Schizosaccharomyces pombe SPAC977.12 (Probable L-asparaginase 2) [Q9UTS7]

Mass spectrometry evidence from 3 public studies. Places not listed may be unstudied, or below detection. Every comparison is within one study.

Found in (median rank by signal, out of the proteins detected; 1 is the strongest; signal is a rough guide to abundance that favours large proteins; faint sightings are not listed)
  cultured cells — #1100 of 3000 (2 studies, 1000 to 1300)

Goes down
  thiamine (4 h, slp1 repression) vs 0 h, in fission yeast p41-nmt1:slp1 cells grown in EMM: 1.6× (n=4)
  thiamine (5 h, slp1 repression) vs 0 h, in fission yeast p41-nmt1:slp1 cells grown in EMM: 1.8× (n=4)
  thiamine (6 h, slp1 repression) vs 0 h, in fission yeast p41-nmt1:slp1 cells grown in EMM: 1.9× (n=4)
  phosphate-free medium for 4 h vs before starvation, in Schizosaccharomyces pombe whole-cell lysates: 1.7×
  phosphate-free medium for 8 h vs before starvation, in Schizosaccharomyces pombe whole-cell lysates: 2.3×
  phosphate-free medium for 12 h vs before starvation, in Schizosaccharomyces pombe whole-cell lysates: 2.5×
  phosphate-free medium for 24 h vs before starvation, in Schizosaccharomyces pombe whole-cell lysates: 2.6×